TG 27:0_18:1_18:2

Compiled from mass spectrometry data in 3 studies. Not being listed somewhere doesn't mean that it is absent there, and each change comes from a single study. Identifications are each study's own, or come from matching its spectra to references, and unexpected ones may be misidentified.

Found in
- whole body (Haemonchus contortus) — 1 study
- adrenal gland (Mus musculus) — 1 study
- adipose tissue (Mus musculus) — 1 study